# Plasmodium berghei PBANKA_1216500 (peptidyl-prolyl cis-trans isomerase, putative)

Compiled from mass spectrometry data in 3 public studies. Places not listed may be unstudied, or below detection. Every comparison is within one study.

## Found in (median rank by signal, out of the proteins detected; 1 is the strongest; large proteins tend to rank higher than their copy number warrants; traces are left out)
  zygotes [#70 of 1200 (1 study)]
  schizonts [#300 of 1800 (1 study)]
  salivary gland (Anopheles gambiae with Plasmodium berghei) [#670 of 3000 (1 study)]

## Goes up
  Plasmodium berghei infection vs uninfected — salivary glands of adult female Anopheles gambiae mosquitoes — quantified only in P. berghei infected (n=3)